# AMP-binding domain-containing protein (ACSL4), Gallus gallus [F1ND19]

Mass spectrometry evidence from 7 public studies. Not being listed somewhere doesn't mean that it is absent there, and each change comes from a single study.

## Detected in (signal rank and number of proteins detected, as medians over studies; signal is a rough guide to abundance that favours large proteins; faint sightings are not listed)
liver: no. 390 of 5300 (1 study)
chondrogenic micromass culture: no. 840 of 5900 (1 study)
bursa of Fabricius (Gallus gallus with Reticuloendotheliosis virus): no. 1100 of 5600 (1 study)
brain: no. 1900 of 6300 (1 study)
DT40 cells: no. 2400 of 5100 (2 studies, 1900 to 2900)
midbrain: no. 3300 of 5800 (1 study)